== Hordeum vulgare EFTS (Elongation factor Ts, mitochondrial) [M0X9F6] ==

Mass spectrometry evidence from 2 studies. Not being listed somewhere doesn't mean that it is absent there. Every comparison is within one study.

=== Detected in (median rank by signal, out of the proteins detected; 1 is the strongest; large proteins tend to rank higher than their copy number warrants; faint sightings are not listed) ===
• shoot	no. 180 of 1800 (1 study)
• root tip	no. 1300 of 3900 (1 study)
• root	no. 1300 of 1900 (1 study)

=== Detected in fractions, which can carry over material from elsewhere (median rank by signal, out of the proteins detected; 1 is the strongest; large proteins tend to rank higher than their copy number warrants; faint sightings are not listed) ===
• root tip, chromosome-depleted fraction	no. 1000 of 4200 (1 study)

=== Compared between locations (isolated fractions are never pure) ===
• Hordeum vulgare; shoot vs root, untreated: 15× higher (n=3)